== Huntingtin interacting protein 1 related (HIP1R) in Bos taurus ==

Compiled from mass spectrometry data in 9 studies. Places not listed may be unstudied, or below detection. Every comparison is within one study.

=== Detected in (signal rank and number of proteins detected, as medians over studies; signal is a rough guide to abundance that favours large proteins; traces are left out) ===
• milk somatic cells | #310 of 1500 (1 study)
• kidney | #1200 of 5200 (1 study)
• rumen epithelium | #1100 of 3000 (1 study)
• 8-12 cell embryo | #980 of 1600 (1 study)
• arcuate nucleus | #1600 of 4300 (1 study)
• granulosa cells | #1900 of 4100 (1 study)
• MDBK cells (Bos taurus with Caprine alphaherpesvirus 1) | #1900 of 3100 (1 study)
• MDBK cells | #2000 of 3100 (1 study)
• submandibular gland | #2000 of 3100 (1 study)
• anterior pituitary | #2300 of 3800 (1 study)